Mitochondrial carrier homolog 1 (MTCH1) in Sus scrofa

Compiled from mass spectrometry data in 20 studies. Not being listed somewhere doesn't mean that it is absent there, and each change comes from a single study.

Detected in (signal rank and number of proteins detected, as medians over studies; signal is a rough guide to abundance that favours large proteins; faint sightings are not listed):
oocytes	no. 320 of 1700 (1 study)
anterior pituitary cells	no. 950 of 6400 (1 study)
liver	no. 960 of 5600 (1 study)
lung	no. 940 of 4600 (1 study)
pancreas	no. 1200 of 6500 (2 studies, 660 to 1700)
lung	no. 1200 of 6100 (1 study)
caudate nucleus	no. 1100 of 5100 (1 study)
heart	no. 860 of 2400 (1 study)
pituitary gland	no. 1800 of 6400 (1 study)
kidney	no. 1700 of 3300 (1 study)
longissimus dorsi muscle	no. 2100 of 5100 (1 study)
lung lower lobe	no. 1700 of 3200 (1 study)
right atrium	no. 2200 of 5200 (1 study)
endometrium	no. 2300 of 5100 (1 study)
pancreatic ductal organoids	no. 3000 of 8300 (1 study)
lung upper lobe	no. 1900 of 2900 (1 study)
left atrium	no. 2600 of 5200 (1 study)
cerebral cortex	no. 2500 of 4600 (1 study)
granulosa cells	no. 2200 of 3700 (2 studies, 2000 to 2500)
proximal colon	no. 2200 of 3500 (1 study)
cecum	no. 2400 of 3500 (1 study)
right ventricle	no. 2900 of 5000 (1 study)
left ventricle	no. 3100 of 5000 (1 study)

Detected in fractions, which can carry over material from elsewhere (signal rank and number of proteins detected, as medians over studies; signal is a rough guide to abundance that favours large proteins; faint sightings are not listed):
gastric parietal cells, tubulovesicles	no. 230 of 2400 (1 study)
gastric parietal cells, stimulation-associated vesicles	no. 470 of 2400 (1 study)